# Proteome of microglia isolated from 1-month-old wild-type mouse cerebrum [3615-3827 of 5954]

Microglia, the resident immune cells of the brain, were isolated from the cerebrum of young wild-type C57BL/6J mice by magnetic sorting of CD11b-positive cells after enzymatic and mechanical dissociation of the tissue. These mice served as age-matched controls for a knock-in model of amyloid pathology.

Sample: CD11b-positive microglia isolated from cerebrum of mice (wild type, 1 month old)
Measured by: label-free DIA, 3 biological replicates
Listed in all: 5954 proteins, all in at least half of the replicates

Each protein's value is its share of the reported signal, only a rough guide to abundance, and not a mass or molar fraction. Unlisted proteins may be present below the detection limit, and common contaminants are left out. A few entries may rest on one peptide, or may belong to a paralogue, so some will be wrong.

{"rank": 3615, "gene name": "Cggbp1", "description": "CGG triplet repeat-binding protein 1", "share (ppm)": 18, "seen in": "3/3"}
{"rank": 3616, "gene name": "Cyp4v2", "description": "Cytochrome P450 4V2", "share (ppm)": 18, "seen in": "3/3"}
{"rank": 3617, "gene name": "Slc31a1", "description": "High affinity copper uptake protein 1", "share (ppm)": 18, "seen in": "3/3"}
{"rank": 3618, "gene name": "Diaph1", "description": "Protein diaphanous homolog 1", "share (ppm)": 18, "seen in": "3/3"}
{"rank": 3619, "gene name": "Gsk3b", "description": "Glycogen synthase kinase-3 beta", "share (ppm)": 18, "seen in": "3/3"}
{"rank": 3620, "gene name": "Rabggtb", "description": "Geranylgeranyl transferase type-2 subunit beta", "share (ppm)": 18, "seen in": "3/3"}
{"rank": 3621, "gene name": "Thoc1", "description": "THO complex subunit 1", "share (ppm)": 18, "seen in": "3/3"}
{"rank": 3622, "gene name": "Cdc42se1", "description": "CDC42 small effector protein 1", "share (ppm)": 18, "seen in": "3/3"}
{"rank": 3623, "gene name": "Dus3l", "description": "tRNA-dihydrouridine(47) synthase [NAD(P)(+)]-like", "share (ppm)": 18, "seen in": "3/3"}
{"rank": 3624, "gene name": "Nelfe", "description": "Negative elongation factor E", "share (ppm)": 18, "seen in": "3/3"}
{"rank": 3625, "gene name": "Hddc2", "description": "5'-deoxynucleotidase HDDC2", "share (ppm)": 18, "seen in": "3/3"}
{"rank": 3626, "gene name": "Cnot3", "description": "CCR4-NOT transcription complex subunit 3", "share (ppm)": 18, "seen in": "3/3"}
{"rank": 3627, "gene name": "Cyhr1", "description": "Cysteine and histidine-rich protein 1", "share (ppm)": 18, "seen in": "3/3"}
{"rank": 3628, "gene name": "Lipf", "description": "Gastric triacylglycerol lipase", "share (ppm)": 18, "seen in": "3/3"}
{"rank": 3629, "gene name": "Rabgef1", "description": "Rab5 GDP/GTP exchange factor", "share (ppm)": 18, "seen in": "3/3"}
{"rank": 3630, "gene name": "Lrch3", "description": "DISP complex protein LRCH3", "share (ppm)": 18, "seen in": "3/3"}
{"rank": 3631, "gene name": "Pyhin1", "description": "Pyrin and HIN domain-containing protein 1", "share (ppm)": 18, "seen in": "3/3"}
{"rank": 3632, "gene name": "Galc", "description": "Galactocerebrosidase", "share (ppm)": 18, "seen in": "3/3"}
{"rank": 3633, "gene name": "Gtf3c4", "description": "General transcription factor 3C polypeptide 4", "share (ppm)": 18, "seen in": "3/3"}
{"rank": 3634, "gene name": "Gtf2f2", "description": "General transcription factor IIF subunit 2", "share (ppm)": 18, "seen in": "3/3"}
{"rank": 3635, "gene name": "Daam2", "description": "Disheveled-associated activator of morphogenesis 2", "share (ppm)": 18, "seen in": "3/3"}
{"rank": 3636, "gene name": "Ankle2", "description": "Ankyrin repeat and LEM domain-containing protein 2", "share (ppm)": 18, "seen in": "3/3"}
{"rank": 3637, "gene name": "Ifi211", "description": "Interferon-activable protein 211", "share (ppm)": 18, "seen in": "3/3"}
{"rank": 3638, "gene name": "Pold1", "description": "DNA polymerase delta catalytic subunit", "share (ppm)": 18, "seen in": "3/3"}
{"rank": 3639, "gene name": "Tnks1bp1", "description": "182 kDa tankyrase-1-binding protein", "share (ppm)": 18, "seen in": "3/3"}
{"rank": 3640, "gene name": "Ubfd1", "description": "Ubiquitin domain-containing protein UBFD1", "share (ppm)": 18, "seen in": "3/3"}
{"rank": 3641, "gene name": "Cadps", "description": "Calcium-dependent secretion activator 1", "share (ppm)": 18, "seen in": "3/3"}
{"rank": 3642, "gene name": "Rbpj", "description": "Recombining binding protein suppressor of hairless", "share (ppm)": 18, "seen in": "3/3"}
{"rank": 3643, "gene name": "Mindy3", "description": "Ubiquitin carboxyl-terminal hydrolase MINDY-3", "share (ppm)": 18, "seen in": "3/3"}
{"rank": 3644, "gene name": "Eif1b", "description": "Eukaryotic translation initiation factor 1b", "share (ppm)": 18, "seen in": "3/3"}
{"rank": 3645, "gene name": "Map6", "description": "Microtubule-associated protein 6", "share (ppm)": 18, "seen in": "3/3"}
{"rank": 3646, "gene name": "Mrpl45", "description": "Large ribosomal subunit protein mL45", "share (ppm)": 18, "seen in": "3/3"}
{"rank": 3647, "gene name": "Larp4", "description": "La-related protein 4", "share (ppm)": 18, "seen in": "3/3"}
{"rank": 3648, "gene name": "Ncoa5", "description": "Nuclear receptor coactivator 5", "share (ppm)": 18, "seen in": "3/3"}
{"rank": 3649, "gene name": "Pou2f1", "description": "POU domain, class 2, transcription factor 1", "share (ppm)": 18, "seen in": "3/3"}
{"rank": 3650, "gene name": "Dyrk1a", "description": "Dual specificity tyrosine-phosphorylation-regulated kinase 1A", "share (ppm)": 18, "seen in": "3/3"}
{"rank": 3651, "gene name": "Amfr", "description": "E3 ubiquitin-protein ligase AMFR", "share (ppm)": 18, "seen in": "3/3"}
{"rank": 3652, "gene name": "Ubap1", "description": "Ubiquitin-associated protein 1", "share (ppm)": 18, "seen in": "3/3"}
{"rank": 3653, "gene name": "Ppil4", "description": "Peptidyl-prolyl cis-trans isomerase-like 4", "share (ppm)": 18, "seen in": "3/3"}
{"rank": 3654, "gene name": "Aftph", "description": "Aftiphilin", "share (ppm)": 18, "seen in": "3/3"}
{"rank": 3655, "gene name": "Toe1", "description": "Target of EGR1 protein 1", "share (ppm)": 18, "seen in": "3/3"}
{"rank": 3656, "gene name": "Dhodh", "description": "Dihydroorotate dehydrogenase (quinone), mitochondrial", "share (ppm)": 18, "seen in": "3/3"}
{"rank": 3657, "gene name": "Q8VE95", "description": "UPF0598 protein C8orf82 homolog", "share (ppm)": 18, "seen in": "3/3"}
{"rank": 3658, "gene name": "Pgcka1", "description": "PDCD10 and GCKIII kinases-associated protein 1", "share (ppm)": 18, "seen in": "3/3"}
{"rank": 3659, "gene name": "Arih2", "description": "E3 ubiquitin-protein ligase ARIH2", "share (ppm)": 18, "seen in": "3/3"}
{"rank": 3660, "gene name": "Pi4k2a", "description": "Phosphatidylinositol 4-kinase type 2-alpha", "share (ppm)": 18, "seen in": "3/3"}
{"rank": 3661, "gene name": "Gcfc2", "description": "Intron Large complex component GCFC2", "share (ppm)": 18, "seen in": "3/3"}
{"rank": 3662, "gene name": "Rassf5", "description": "Ras association domain-containing protein 5", "share (ppm)": 18, "seen in": "3/3"}
{"rank": 3663, "gene name": "Ankrd17", "description": "Ankyrin repeat domain-containing protein 17", "share (ppm)": 18, "seen in": "3/3"}
{"rank": 3664, "gene name": "Ddrgk1", "description": "DDRGK domain-containing protein 1", "share (ppm)": 18, "seen in": "3/3"}
{"rank": 3665, "gene name": "Clec4a", "description": "C-type lectin domain family 4 member A", "share (ppm)": 18, "seen in": "3/3"}
{"rank": 3666, "gene name": "Ppp2r1b", "description": "Serine/threonine-protein phosphatase 2A 65 kDa regulatory subunit A beta isoform", "share (ppm)": 18, "seen in": "3/3"}
{"rank": 3667, "gene name": "Golga7", "description": "Golgin subfamily A member 7", "share (ppm)": 18, "seen in": "3/3"}
{"rank": 3668, "gene name": "Dtd1", "description": "D-aminoacyl-tRNA deacylase 1", "share (ppm)": 18, "seen in": "3/3"}
{"rank": 3669, "gene name": "Snn", "description": "Stannin", "share (ppm)": 18, "seen in": "3/3"}
{"rank": 3670, "gene name": "Cyld", "description": "Ubiquitin carboxyl-terminal hydrolase CYLD", "share (ppm)": 18, "seen in": "3/3"}
{"rank": 3671, "gene name": "Dhrs11", "description": "Dehydrogenase/reductase SDR family member 11", "share (ppm)": 18, "seen in": "3/3"}
{"rank": 3672, "gene name": "Gnpat", "description": "Dihydroxyacetone phosphate acyltransferase", "share (ppm)": 18, "seen in": "3/3"}
{"rank": 3673, "gene name": "Usp19", "description": "Ubiquitin carboxyl-terminal hydrolase 19", "share (ppm)": 18, "seen in": "3/3"}
{"rank": 3674, "gene name": "Trim3", "description": "Tripartite motif-containing protein 3", "share (ppm)": 18, "seen in": "3/3"}
{"rank": 3675, "gene name": "Wdr41", "description": "WD repeat-containing protein 41", "share (ppm)": 18, "seen in": "3/3"}
{"rank": 3676, "gene name": "Cnot2", "description": "CCR4-NOT transcription complex subunit 2", "share (ppm)": 18, "seen in": "3/3"}
{"rank": 3677, "gene name": "Gpn2", "description": "GPN-loop GTPase 2", "share (ppm)": 18, "seen in": "2/3"}
{"rank": 3678, "gene name": "Fxr2", "description": "RNA-binding protein FXR2", "share (ppm)": 18, "seen in": "3/3"}
{"rank": 3679, "gene name": "Cpsf7", "description": "Cleavage and polyadenylation specificity factor subunit 7", "share (ppm)": 18, "seen in": "3/3"}
{"rank": 3680, "gene name": "Ssrp1", "description": "FACT complex subunit SSRP1", "share (ppm)": 18, "seen in": "3/3"}
{"rank": 3681, "gene name": "Ptges2", "description": "Prostaglandin E synthase 2", "share (ppm)": 18, "seen in": "3/3"}
{"rank": 3682, "gene name": "mt-Nd2", "description": "NADH-ubiquinone oxidoreductase chain 2", "share (ppm)": 18, "seen in": "3/3"}
{"rank": 3683, "gene name": "Neu1", "description": "Sialidase-1", "share (ppm)": 18, "seen in": "3/3"}
{"rank": 3684, "gene name": "Oard1", "description": "ADP-ribose glycohydrolase OARD1", "share (ppm)": 17, "seen in": "3/3"}
{"rank": 3685, "gene name": "Atg12", "description": "Ubiquitin-like protein ATG12", "share (ppm)": 17, "seen in": "3/3"}
{"rank": 3686, "gene name": "Reep3", "description": "Receptor expression-enhancing protein 3", "share (ppm)": 17, "seen in": "3/3"}
{"rank": 3687, "gene name": "Prpf4", "description": "U4/U6 small nuclear ribonucleoprotein Prp4", "share (ppm)": 17, "seen in": "3/3"}
{"rank": 3688, "gene name": "Tgs1", "description": "Trimethylguanosine synthase", "share (ppm)": 17, "seen in": "3/3"}
{"rank": 3689, "gene name": "Sec24a", "description": "Protein transport protein Sec24A", "share (ppm)": 17, "seen in": "3/3"}
{"rank": 3690, "gene name": "Nadk", "description": "NAD kinase", "share (ppm)": 17, "seen in": "3/3"}
{"rank": 3691, "gene name": "Vcpkmt", "description": "Protein N-lysine methyltransferase METTL21D", "share (ppm)": 17, "seen in": "3/3"}
{"rank": 3692, "gene name": "Meak7", "description": "MTOR-associated protein MEAK7", "share (ppm)": 17, "seen in": "3/3"}
{"rank": 3693, "gene name": "Xylb", "description": "Xylulose kinase", "share (ppm)": 17, "seen in": "3/3"}
{"rank": 3694, "gene name": "Dynlt3", "description": "Dynein light chain Tctex-type 3", "share (ppm)": 17, "seen in": "3/3"}
{"rank": 3695, "gene name": "Tpcn1", "description": "Two pore calcium channel protein 1", "share (ppm)": 17, "seen in": "3/3"}
{"rank": 3696, "gene name": "Slc35b1", "description": "Solute carrier family 35 member B1", "share (ppm)": 17, "seen in": "3/3"}
{"rank": 3697, "gene name": "Ank2", "description": "Ankyrin-2", "share (ppm)": 17, "seen in": "3/3"}
{"rank": 3698, "gene name": "Ggt5", "description": "Glutathione hydrolase 5 proenzyme", "share (ppm)": 17, "seen in": "3/3"}
{"rank": 3699, "gene name": "Ergic3", "description": "Endoplasmic reticulum-Golgi intermediate compartment protein 3", "share (ppm)": 17, "seen in": "3/3"}
{"rank": 3700, "gene name": "Shoc2", "description": "Leucine-rich repeat protein SHOC-2", "share (ppm)": 17, "seen in": "3/3"}
{"rank": 3701, "gene name": "Tfip11", "description": "Tuftelin-interacting protein 11", "share (ppm)": 17, "seen in": "3/3"}
{"rank": 3702, "gene name": "Hint3", "description": "Adenosine 5'-monophosphoramidase HINT3", "share (ppm)": 17, "seen in": "3/3"}
{"rank": 3703, "gene name": "Fuca2", "description": "Plasma alpha-L-fucosidase", "share (ppm)": 17, "seen in": "3/3"}
{"rank": 3704, "gene name": "Extl3", "description": "Exostosin-like 3", "share (ppm)": 17, "seen in": "3/3"}
{"rank": 3705, "gene name": "Lpar6", "description": "Lysophosphatidic acid receptor 6", "share (ppm)": 17, "seen in": "3/3"}
{"rank": 3706, "gene name": "Stub1", "description": "E3 ubiquitin-protein ligase CHIP", "share (ppm)": 17, "seen in": "3/3"}
{"rank": 3707, "gene name": "Dnase2", "description": "Deoxyribonuclease-2-alpha", "share (ppm)": 17, "seen in": "3/3"}
{"rank": 3708, "gene name": "Ddhd2", "description": "Triacylglycerol hydrolase DDHD2", "share (ppm)": 17, "seen in": "3/3"}
{"rank": 3709, "gene name": "Bri3bp", "description": "BRI3-binding protein", "share (ppm)": 17, "seen in": "3/3"}
{"rank": 3710, "gene name": "Slc40a1", "description": "Ferroportin", "share (ppm)": 17, "seen in": "3/3"}
{"rank": 3711, "gene name": "Rnasel", "description": "2-5A-dependent ribonuclease", "share (ppm)": 17, "seen in": "3/3"}
{"rank": 3712, "gene name": "Sepsecs", "description": "O-phosphoseryl-tRNA(Sec) selenium transferase", "share (ppm)": 17, "seen in": "3/3"}
{"rank": 3713, "gene name": "Atp1a4", "description": "Sodium/potassium-transporting ATPase subunit alpha-4", "share (ppm)": 17, "seen in": "3/3"}
{"rank": 3714, "gene name": "Uqcc1", "description": "Ubiquinol-cytochrome c reductase complex assembly factor 1", "share (ppm)": 17, "seen in": "3/3"}
{"rank": 3715, "gene name": "Luc7l", "description": "Putative RNA-binding protein Luc7-like 1", "share (ppm)": 17, "seen in": "3/3"}
{"rank": 3716, "gene name": "Arf2", "description": "ADP-ribosylation factor 2", "share (ppm)": 17, "seen in": "3/3"}
{"rank": 3717, "gene name": "Dennd6a", "description": "Protein DENND6A", "share (ppm)": 17, "seen in": "3/3"}
{"rank": 3718, "gene name": "Acbd5", "description": "Acyl-CoA-binding domain-containing protein 5", "share (ppm)": 17, "seen in": "3/3"}
{"rank": 3719, "gene name": "Pigx", "description": "GPI alpha-1,4-mannosyltransferase I, stabilizing subunit", "share (ppm)": 17, "seen in": "3/3"}
{"rank": 3720, "gene name": "Kdm1a", "description": "Lysine-specific histone demethylase 1A", "share (ppm)": 17, "seen in": "3/3"}
{"rank": 3721, "gene name": "Tdrd7", "description": "Tudor domain-containing protein 7", "share (ppm)": 17, "seen in": "3/3"}
{"rank": 3722, "gene name": "Tubgcp3", "description": "Gamma-tubulin complex component 3", "share (ppm)": 17, "seen in": "3/3"}
{"rank": 3723, "gene name": "Pank4", "description": "4'-phosphopantetheine phosphatase", "share (ppm)": 17, "seen in": "3/3"}
{"rank": 3724, "gene name": "Oxa1l", "description": "Mitochondrial inner membrane protein OXA1L", "share (ppm)": 17, "seen in": "3/3"}
{"rank": 3725, "gene name": "Sipa1l2", "description": "Signal-induced proliferation-associated 1-like protein 2", "share (ppm)": 17, "seen in": "3/3"}
{"rank": 3726, "gene name": "Dmac1", "description": "Distal membrane-arm assembly complex protein 1", "share (ppm)": 17, "seen in": "3/3"}
{"rank": 3727, "gene name": "Sltm", "description": "SAFB-like transcription modulator", "share (ppm)": 17, "seen in": "3/3"}
{"rank": 3728, "gene name": "Fer", "description": "Tyrosine-protein kinase Fer", "share (ppm)": 17, "seen in": "3/3"}
{"rank": 3729, "gene name": "Cldn11", "description": "Claudin-11", "share (ppm)": 17, "seen in": "3/3"}
{"rank": 3730, "gene name": "Jam3", "description": "Junctional adhesion molecule C", "share (ppm)": 17, "seen in": "3/3"}
{"rank": 3731, "gene name": "Tspo", "description": "Translocator protein", "share (ppm)": 17, "seen in": "3/3"}
{"rank": 3732, "gene name": "Itprid2", "description": "Protein ITPRID2", "share (ppm)": 17, "seen in": "3/3"}
{"rank": 3733, "gene name": "Cbx5", "description": "Chromobox protein homolog 5", "share (ppm)": 17, "seen in": "3/3"}
{"rank": 3734, "gene name": "Tor1aip2", "description": "Torsin-1A-interacting protein 2", "share (ppm)": 17, "seen in": "3/3"}
{"rank": 3735, "gene name": "Mrpl21", "description": "Large ribosomal subunit protein bL21m", "share (ppm)": 17, "seen in": "3/3"}
{"rank": 3736, "gene name": "Osbpl1a", "description": "Oxysterol-binding protein-related protein 1", "share (ppm)": 17, "seen in": "3/3"}
{"rank": 3737, "gene name": "Lgals3", "description": "Galectin-3", "share (ppm)": 17, "seen in": "3/3"}
{"rank": 3738, "gene name": "Opalin", "description": "Opalin", "share (ppm)": 17, "seen in": "3/3"}
{"rank": 3739, "gene name": "Pum2", "description": "Pumilio homolog 2", "share (ppm)": 17, "seen in": "3/3"}
{"rank": 3740, "gene name": "Rab11a", "description": "Ras-related protein Rab-11A", "share (ppm)": 17, "seen in": "3/3"}
{"rank": 3741, "gene name": "Ass1", "description": "Argininosuccinate synthase", "share (ppm)": 17, "seen in": "3/3"}
{"rank": 3742, "gene name": "Bpnt2", "description": "Golgi-resident adenosine 3',5'-bisphosphate 3'-phosphatase", "share (ppm)": 17, "seen in": "3/3"}
{"rank": 3743, "gene name": "Dcakd", "description": "Dephospho-CoA kinase domain-containing protein", "share (ppm)": 17, "seen in": "3/3"}
{"rank": 3744, "gene name": "Zcchc8", "description": "Zinc finger CCHC domain-containing protein 8", "share (ppm)": 17, "seen in": "3/3"}
{"rank": 3745, "gene name": "Os9", "description": "Protein OS-9", "share (ppm)": 17, "seen in": "3/3"}
{"rank": 3746, "gene name": "Lair1", "description": "Leukocyte-associated immunoglobulin-like receptor 1", "share (ppm)": 17, "seen in": "3/3"}
{"rank": 3747, "gene name": "Slc27a1", "description": "Long-chain fatty acid transport protein 1", "share (ppm)": 17, "seen in": "3/3"}
{"rank": 3748, "gene name": "Gk", "description": "Glycerol kinase", "share (ppm)": 17, "seen in": "3/3"}
{"rank": 3749, "gene name": "Prpf38a", "description": "Pre-mRNA-splicing factor 38A", "share (ppm)": 17, "seen in": "3/3"}
{"rank": 3750, "gene name": "Bloc1s5", "description": "Biogenesis of lysosome-related organelles complex 1 subunit 5", "share (ppm)": 17, "seen in": "3/3"}
{"rank": 3751, "gene name": "Hmga1", "description": "High mobility group protein HMG-I/HMG-Y", "share (ppm)": 17, "seen in": "3/3"}
{"rank": 3752, "gene name": "Bnip2", "description": "BCL2/adenovirus E1B 19 kDa protein-interacting protein 2", "share (ppm)": 17, "seen in": "3/3"}
{"rank": 3753, "gene name": "Ctu2", "description": "Cytoplasmic tRNA 2-thiolation protein 2", "share (ppm)": 17, "seen in": "3/3"}
{"rank": 3754, "gene name": "Mob3a", "description": "MOB kinase activator 3A", "share (ppm)": 17, "seen in": "3/3"}
{"rank": 3755, "gene name": "Gid8", "description": "Glucose-induced degradation protein 8 homolog", "share (ppm)": 17, "seen in": "3/3"}
{"rank": 3756, "gene name": "Hykk", "description": "Hydroxylysine kinase", "share (ppm)": 16, "seen in": "3/3"}
{"rank": 3757, "gene name": "Nop2", "description": "28S rRNA (cytosine-C(5))-methyltransferase", "share (ppm)": 16, "seen in": "3/3"}
{"rank": 3758, "gene name": "Msmo1", "description": "Methylsterol monooxygenase 1", "share (ppm)": 16, "seen in": "3/3"}
{"rank": 3759, "gene name": "Cdc42ep4", "description": "Cdc42 effector protein 4", "share (ppm)": 16, "seen in": "3/3"}
{"rank": 3760, "gene name": "Il6st", "description": "Interleukin-6 receptor subunit beta", "share (ppm)": 16, "seen in": "3/3"}
{"rank": 3761, "gene name": "Hmgn5", "description": "High mobility group nucleosome-binding domain-containing protein 5", "share (ppm)": 16, "seen in": "3/3"}
{"rank": 3762, "gene name": "Isy1", "description": "Pre-mRNA-splicing factor ISY1 homolog", "share (ppm)": 16, "seen in": "3/3"}
{"rank": 3763, "gene name": "Dnajb6", "description": "DnaJ homolog subfamily B member 6", "share (ppm)": 16, "seen in": "3/3"}
{"rank": 3764, "gene name": "Aldh1l2", "description": "Mitochondrial 10-formyltetrahydrofolate dehydrogenase", "share (ppm)": 16, "seen in": "3/3"}
{"rank": 3765, "gene name": "Alkbh3", "description": "Alpha-ketoglutarate-dependent dioxygenase alkB homolog 3", "share (ppm)": 16, "seen in": "3/3"}
{"rank": 3766, "gene name": "Man2a1", "description": "Alpha-mannosidase 2", "share (ppm)": 16, "seen in": "3/3"}
{"rank": 3767, "gene name": "Camsap2", "description": "Calmodulin-regulated spectrin-associated protein 2", "share (ppm)": 16, "seen in": "3/3"}
{"rank": 3768, "gene name": "Golga5", "description": "Golgin subfamily A member 5", "share (ppm)": 16, "seen in": "3/3"}
{"rank": 3769, "gene name": "Lima1", "description": "LIM domain and actin-binding protein 1", "share (ppm)": 16, "seen in": "3/3"}
{"rank": 3770, "gene name": "Kdsr", "description": "3-ketodihydrosphingosine reductase", "share (ppm)": 16, "seen in": "3/3"}
{"rank": 3771, "gene name": "Elof1", "description": "Transcription elongation factor 1 homolog", "share (ppm)": 16, "seen in": "3/3"}
{"rank": 3772, "gene name": "Hypk", "description": "Huntingtin-interacting protein K", "share (ppm)": 16, "seen in": "3/3"}
{"rank": 3773, "gene name": "Fam50a", "description": "Protein FAM50A", "share (ppm)": 16, "seen in": "3/3"}
{"rank": 3774, "gene name": "P2ry6", "description": "P2Y purinoceptor 6", "share (ppm)": 16, "seen in": "3/3"}
{"rank": 3775, "gene name": "Retreg3", "description": "Reticulophagy regulator 3", "share (ppm)": 16, "seen in": "3/3"}
{"rank": 3776, "gene name": "Mindy1", "description": "Ubiquitin carboxyl-terminal hydrolase MINDY-1", "share (ppm)": 16, "seen in": "3/3"}
{"rank": 3777, "gene name": "Septin4", "description": "Septin-4", "share (ppm)": 16, "seen in": "3/3"}
{"rank": 3778, "gene name": "Abcf3", "description": "ATP-binding cassette sub-family F member 3", "share (ppm)": 16, "seen in": "3/3"}
{"rank": 3779, "gene name": "Gabarap", "description": "Gamma-aminobutyric acid receptor-associated protein", "share (ppm)": 16, "seen in": "3/3"}
{"rank": 3780, "gene name": "Armcx3", "description": "Armadillo repeat-containing X-linked protein 3", "share (ppm)": 16, "seen in": "3/3"}
{"rank": 3781, "gene name": "Sap30bp", "description": "SAP30-binding protein", "share (ppm)": 16, "seen in": "3/3"}
{"rank": 3782, "gene name": "Acer3", "description": "Alkaline ceramidase 3", "share (ppm)": 16, "seen in": "3/3"}
{"rank": 3783, "gene name": "Wapl", "description": "Wings apart-like protein homolog", "share (ppm)": 16, "seen in": "3/3"}
{"rank": 3784, "gene name": "Tp53bp1", "description": "TP53-binding protein 1", "share (ppm)": 16, "seen in": "3/3"}
{"rank": 3785, "gene name": "Bola2", "description": "BolA-like protein 2", "share (ppm)": 16, "seen in": "3/3"}
{"rank": 3786, "gene name": "Def6", "description": "Differentially expressed in FDCP 6", "share (ppm)": 16, "seen in": "3/3"}
{"rank": 3787, "gene name": "Sap18", "description": "Histone deacetylase complex subunit SAP18", "share (ppm)": 16, "seen in": "3/3"}
{"rank": 3788, "gene name": "Cdc73", "description": "Parafibromin", "share (ppm)": 16, "seen in": "3/3"}
{"rank": 3789, "gene name": "Tifab", "description": "TRAF-interacting protein with FHA domain-containing protein B", "share (ppm)": 16, "seen in": "3/3"}
{"rank": 3790, "gene name": "Mfn1", "description": "Mitofusin-1", "share (ppm)": 16, "seen in": "3/3"}
{"rank": 3791, "gene name": "Lage3", "description": "EKC/KEOPS complex subunit Lage3", "share (ppm)": 16, "seen in": "3/3"}
{"rank": 3792, "gene name": "Aacs", "description": "Acetoacetyl-CoA synthetase", "share (ppm)": 16, "seen in": "3/3"}
{"rank": 3793, "gene name": "Kcnma1", "description": "Calcium-activated potassium channel subunit alpha-1", "share (ppm)": 16, "seen in": "3/3"}
{"rank": 3794, "gene name": "Slc12a5", "description": "Solute carrier family 12 member 5", "share (ppm)": 16, "seen in": "3/3"}
{"rank": 3795, "gene name": "Mrpl38", "description": "Large ribosomal subunit protein mL38", "share (ppm)": 16, "seen in": "3/3"}
{"rank": 3796, "gene name": "Rbm47", "description": "RNA-binding protein 47", "share (ppm)": 16, "seen in": "3/3"}
{"rank": 3797, "gene name": "Ate1", "description": "Arginyl-tRNA--protein transferase 1", "share (ppm)": 16, "seen in": "3/3"}
{"rank": 3798, "gene name": "Spag7", "description": "Sperm-associated antigen 7", "share (ppm)": 16, "seen in": "3/3"}
{"rank": 3799, "gene name": "Tgtp2/Tgtp1", "description": "T-cell-specific guanine nucleotide triphosphate-binding protein 2", "share (ppm)": 16, "seen in": "3/3"}
{"rank": 3800, "gene name": "Hspa2", "description": "Heat shock-related 70 kDa protein 2", "share (ppm)": 16, "seen in": "3/3"}
{"rank": 3801, "gene name": "Scrn2", "description": "Secernin-2", "share (ppm)": 16, "seen in": "3/3"}
{"rank": 3802, "gene name": "Cebpzos", "description": "Protein CEBPZOS", "share (ppm)": 16, "seen in": "3/3"}
{"rank": 3803, "gene name": "Gpr107", "description": "Protein GPR107", "share (ppm)": 16, "seen in": "3/3"}
{"rank": 3804, "gene name": "Fkbp9", "description": "Peptidyl-prolyl cis-trans isomerase FKBP9", "share (ppm)": 16, "seen in": "3/3"}
{"rank": 3805, "gene name": "Thnsl2", "description": "Threonine synthase-like 2", "share (ppm)": 16, "seen in": "3/3"}
{"rank": 3806, "gene name": "Lamc1", "description": "Laminin subunit gamma-1", "share (ppm)": 16, "seen in": "3/3"}
{"rank": 3807, "gene name": "Sos1", "description": "Son of sevenless homolog 1", "share (ppm)": 16, "seen in": "3/3"}
{"rank": 3808, "gene name": "Nmt2", "description": "Glycylpeptide N-tetradecanoyltransferase 2", "share (ppm)": 16, "seen in": "3/3"}
{"rank": 3809, "gene name": "Cmc1", "description": "COX assembly mitochondrial protein homolog", "share (ppm)": 16, "seen in": "3/3"}
{"rank": 3810, "gene name": "Phax", "description": "Phosphorylated adapter RNA export protein", "share (ppm)": 16, "seen in": "3/3"}
{"rank": 3811, "gene name": "Polr2c", "description": "DNA-directed RNA polymerase II subunit RPB3", "share (ppm)": 16, "seen in": "3/3"}
{"rank": 3812, "gene name": "Znrf2", "description": "E3 ubiquitin-protein ligase ZNRF2", "share (ppm)": 16, "seen in": "3/3"}
{"rank": 3813, "gene name": "Tmem165", "description": "Putative divalent cation/proton antiporter TMEM165", "share (ppm)": 16, "seen in": "3/3"}
{"rank": 3814, "gene name": "Clpx", "description": "ATP-dependent clpX-like chaperone, mitochondrial", "share (ppm)": 16, "seen in": "3/3"}
{"rank": 3815, "gene name": "Dpp8", "description": "Dipeptidyl peptidase 8", "share (ppm)": 16, "seen in": "3/3"}
{"rank": 3816, "gene name": "Napepld", "description": "N-acyl-phosphatidylethanolamine-hydrolyzing phospholipase D", "share (ppm)": 16, "seen in": "3/3"}
{"rank": 3817, "gene name": "S100a10", "description": "Protein S100-A10", "share (ppm)": 16, "seen in": "3/3"}
{"rank": 3818, "gene name": "Dido1", "description": "Death-inducer obliterator 1", "share (ppm)": 16, "seen in": "3/3"}
{"rank": 3819, "gene name": "Lyplal1", "description": "Lysophospholipase-like protein 1", "share (ppm)": 16, "seen in": "3/3"}
{"rank": 3820, "gene name": "Degs1", "description": "Sphingolipid delta(4)-desaturase DES1", "share (ppm)": 16, "seen in": "3/3"}
{"rank": 3821, "gene name": "Isoc2b", "description": "Isochorismatase domain-containing protein 2B", "share (ppm)": 16, "seen in": "3/3"}
{"rank": 3822, "gene name": "Exosc10", "description": "Exosome complex component 10", "share (ppm)": 16, "seen in": "3/3"}
{"rank": 3823, "gene name": "Nudt18", "description": "8-oxo-dGDP phosphatase NUDT18", "share (ppm)": 16, "seen in": "3/3"}
{"rank": 3824, "gene name": "Aaas", "description": "Aladin", "share (ppm)": 16, "seen in": "3/3"}
{"rank": 3825, "gene name": "Ear1", "description": "Eosinophil cationic protein 1", "share (ppm)": 16, "seen in": "3/3"}
{"rank": 3826, "gene name": "Cyb5d2", "description": "Neuferricin", "share (ppm)": 16, "seen in": "3/3"}
{"rank": 3827, "gene name": "Bsdc1", "description": "BSD domain-containing protein 1", "share (ppm)": 16, "seen in": "3/3"}